Title: LOC_Os10g38580 (Glutathione S-transferase), Oryza sativa

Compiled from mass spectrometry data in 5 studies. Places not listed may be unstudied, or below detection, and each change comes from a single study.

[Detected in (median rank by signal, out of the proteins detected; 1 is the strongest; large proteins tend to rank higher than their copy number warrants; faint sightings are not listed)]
  shoot (Oryza sativa with Rhizoctonia solani) | rank 550 of 4300 (1 study)
  shoot | rank 600 of 4300 (1 study)
  seedling | rank 760 of 4200 (1 study)
  leaf | rank 1900 of 6200 (3 studies, 230 to 2500)

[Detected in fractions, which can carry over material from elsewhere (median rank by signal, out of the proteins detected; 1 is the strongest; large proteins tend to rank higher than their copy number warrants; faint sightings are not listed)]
  shoot, extracellular vesicles | rank 920 of 3900 (1 study)